== Metabolites identified in pooled tissues of sweet acacia (Vachellia farnesiana) ==

Vachellia farnesiana, known as sweet acacia, is a thorny leguminous shrub found across warm regions. Several of its tissues were combined and analysed by liquid chromatography with tandem mass spectrometry. Compounds were named by matching their fragment spectra to reference libraries after removing redundant spectra.

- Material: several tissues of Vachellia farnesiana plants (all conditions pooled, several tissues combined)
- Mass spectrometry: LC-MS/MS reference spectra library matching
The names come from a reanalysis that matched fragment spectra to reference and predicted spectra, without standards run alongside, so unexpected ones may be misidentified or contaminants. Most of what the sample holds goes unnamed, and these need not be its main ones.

- 3,4-Dicaffeoylquinic acid
- 4-Guanidinobutanoic acid
- 5'-Methylthioadenosine
- Asp-Phe
- Asparaginyl-phenylalanine
- Choline
- Cytosine
- Feruloyltyramine
- Methionine
- N6-Succinyladenosine
- N6-Threonylcarbamoyladenosine
- Nicotinamide riboside
- Pantothenic acid
- Phosphocholine
- Pyridoxal
- Riboflavin

Phenylpropanoid conjugates typical of plant tissues appear, including 3,4-dicaffeoylquinic acid and feruloyltyramine, as do several B-vitamin compounds (riboflavin, pantothenic acid, pyridoxal, nicotinamide riboside). Modified nucleosides such as 5'-methylthioadenosine, a by-product of polyamine and ethylene synthesis, and N6-threonylcarbamoyladenosine, a tRNA modification, are also present. Because the tissues were pooled, no compound can be assigned to a particular organ, and all names rest on spectral library matches.